## CELE_R09E12.9 (DUF4440 domain-containing protein) in Caenorhabditis elegans

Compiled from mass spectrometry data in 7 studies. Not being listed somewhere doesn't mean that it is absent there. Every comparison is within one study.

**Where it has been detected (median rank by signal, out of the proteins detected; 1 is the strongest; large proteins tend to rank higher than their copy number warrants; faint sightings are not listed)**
- L4 larva  rank 360 of 1700 (1 study)
- whole body  rank 2700 of 4700 (3 studies, 690 to 3100)
- young adult  rank 3000 of 5200 (2 studies, 2600 to 3400)
- whole animal  rank 3000 of 4300 (1 study)